**LPU83_1464 – Amidase in Rhizobium favelukesii**

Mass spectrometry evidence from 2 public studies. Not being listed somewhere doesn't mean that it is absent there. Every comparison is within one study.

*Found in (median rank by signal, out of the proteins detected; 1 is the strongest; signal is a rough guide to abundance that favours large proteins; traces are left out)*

- cultured cells | #290 of 3300 (1 study)

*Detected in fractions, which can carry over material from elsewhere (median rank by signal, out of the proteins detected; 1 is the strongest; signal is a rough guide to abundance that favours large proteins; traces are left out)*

- cultured cells, culture medium | #48 of 1000 (1 study)
- cultured cells, cytosol | #160 of 1800 (1 study)
- cultured cells, membranes | #520 of 2800 (1 study)